SLAIN2 (SLAIN motif-containing protein 2), Bos taurus

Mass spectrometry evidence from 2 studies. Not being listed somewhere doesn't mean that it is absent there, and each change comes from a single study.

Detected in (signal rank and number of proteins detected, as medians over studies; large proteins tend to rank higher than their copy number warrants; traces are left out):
- MDBK cells (Bos taurus with Caprine alphaherpesvirus 1)  no. 2100 of 3100 (1 study)
- MDBK cells  no. 2100 of 3100 (1 study)

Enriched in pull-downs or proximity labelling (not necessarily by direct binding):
- anti-alpha4s pull-down vs OX8 control antibody pull-down, in immunoprecipitates from bovine testis: 11× (n=4)